# Phosphoserine aminotransferase (serC), Pseudomonas aeruginosa [Q9HZ66]

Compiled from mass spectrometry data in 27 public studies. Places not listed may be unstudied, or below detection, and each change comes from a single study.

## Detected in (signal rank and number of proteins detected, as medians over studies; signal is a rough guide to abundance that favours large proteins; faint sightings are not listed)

- cultured cells — no. 420 of 2600 (21 studies, middle half 340 to 550)
- cultured cells (Pseudomonas aeruginosa with Pseudomonas phage phiKZ) — no. 520 of 3000 (2 studies, 490 to 560)
- pellicle biofilm — no. 450 of 1800 (1 study)
- cultured cells (Pseudomonas aeruginosa with Pseudomonas phage WCHPA-P1) — no. 710 of 3400 (1 study)
- intracellular in epithelial cells (Pseudomonas aeruginosa with Homo sapiens) — no. 870 of 4200 (1 study)

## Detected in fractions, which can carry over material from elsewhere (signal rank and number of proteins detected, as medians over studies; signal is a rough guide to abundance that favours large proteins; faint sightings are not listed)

- cultured cells, extracellular vesicles — no. 130 of 1800 (1 study)
- cultured cells, cell surface — no. 140 of 930 (1 study)
- cultured cells, soluble fraction — no. 330 of 2200 (1 study)
- cultured cells, polyphosphate granule-enriched pellet — no. 210 of 720 (1 study)
- cultured cells, membranes — no. 610 of 3600 (1 study)

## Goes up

- Pseudomonas aeruginosa cultured in LB medium to early stationary phase; oxaborole-resistant mutant 5 vs wild type: 2.5x (n=4)
- Pseudomonas aeruginosa cultured in LB medium to early stationary phase; oxaborole-resistant mutant 7 vs wild type: 2.4x (n=4)
- Pseudomonas aeruginosa cultured in LB medium to early stationary phase; oxaborole-resistant mutant 10 vs wild type: 2.4x (n=4)
- Pseudomonas aeruginosa cultured in LB medium to early stationary phase; oxaborole-resistant mutant 11 vs wild type: 2.8x (n=4)
- Pseudomonas aeruginosa UCBPP-PA14 cells in MOPS minimal medium; nutrient-replete growth vs 48 h nitrogen starvation: 2.1x (n=4)